**Cryptococcus neoformans CNAG_00034 Large subunit ribosomal protein L9e**

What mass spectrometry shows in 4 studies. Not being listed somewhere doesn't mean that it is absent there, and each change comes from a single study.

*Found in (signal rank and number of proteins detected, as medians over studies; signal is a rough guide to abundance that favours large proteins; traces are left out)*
• cultured cells; rank 75 of 2700 (3 studies, 45 to 130)

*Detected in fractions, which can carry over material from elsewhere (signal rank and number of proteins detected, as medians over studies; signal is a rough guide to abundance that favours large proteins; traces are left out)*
• cultured cells, cytoplasm; rank 85 of 820 (1 study)

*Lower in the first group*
• Cryptococcus neoformans KN99 cells; DMEM at 37°C and 5% CO2 vs YPD at 30°C, wild type: 2-fold (n=4)